**Oryctolagus cuniculus DHDH – Trans-1,2-dihydrobenzene-1,2-diol dehydrogenase [Q9TV70]**

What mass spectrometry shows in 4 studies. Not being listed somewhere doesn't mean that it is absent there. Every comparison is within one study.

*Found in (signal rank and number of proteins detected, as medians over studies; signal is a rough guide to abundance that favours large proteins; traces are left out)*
• liver: rank 110 of 800 (3 studies, 96 to 240)
• liver (Oryctolagus cuniculus with Rabbit haemorrhagic disease virus): rank 230 of 1200 (1 study)
• heart left ventricle: rank 2000 of 4300 (1 study)